Title: TCDM_08472, AMP-dependent synthetase/ligase domain-containing protein, Trypanosoma cruzi

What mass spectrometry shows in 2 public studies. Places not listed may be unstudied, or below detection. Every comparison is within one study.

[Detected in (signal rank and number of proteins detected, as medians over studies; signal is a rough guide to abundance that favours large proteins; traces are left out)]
• cultured cells: rank 930 of 3400 (2 studies, 680 to 1200)
• cultured cells (Trypanosoma cruzi with Rattus norvegicus): rank 2100 of 3100 (1 study)

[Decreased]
• Trypanosoma cruzi Sylvio X10 amastigotes purified from infected H9-C2 cardiomyocyte cultures vs Trypanosoma cruzi Sylvio X10 epimastigotes from axenic culture; amastigotes vs epimastigotes: 2.5× (n=4)
• Trypanosoma cruzi Sylvio X10 cell culture-derived trypomastigotes from infected H9-C2 cardiomyocyte cultures vs Trypanosoma cruzi Sylvio X10 epimastigotes from axenic culture; cell-derived trypomastigotes vs epimastigotes: 2.4× (n=4)